# Wac (WW domain-containing adaptor with coiled-coil), Rattus norvegicus

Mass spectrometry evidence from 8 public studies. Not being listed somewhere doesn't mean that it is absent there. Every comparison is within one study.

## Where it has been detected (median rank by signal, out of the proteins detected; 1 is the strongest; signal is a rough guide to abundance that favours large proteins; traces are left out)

INS-1E cells  rank 3200 of 10000 (1 study)
primitive heart tube  rank 3200 of 7100 (1 study)
heart primordium  rank 3300 of 7200 (1 study)
kidney  rank 3700 of 7600 (2 studies, 3300 to 4100)
R28 cells  rank 2900 of 4200 (1 study)
INS-1 cells  rank 3200 of 5000 (1 study)
neurointermediate lobe of pituitary  rank 4600 of 7800 (1 study)
frontal cortex  rank 4600 of 6700 (1 study)

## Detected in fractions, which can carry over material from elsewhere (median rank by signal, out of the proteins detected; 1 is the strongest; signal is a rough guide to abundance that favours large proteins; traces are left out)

INS-1E cells, membranes  rank 1800 of 9300 (1 study)

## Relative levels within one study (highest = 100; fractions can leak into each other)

fractions of INS-1E cells: membranes 100, whole 46, cytoplasm 27, nucleus 18

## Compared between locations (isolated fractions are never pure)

Rattus norvegicus INS-1E cells; cytoplasm vs total lysate: 2-fold lower (n=3)
Rattus norvegicus INS-1E cells; membrane fraction vs total lysate: 1.7-fold higher (n=3)
Rattus norvegicus INS-1E cells; nucleus vs total lysate: 2.5-fold lower (n=3)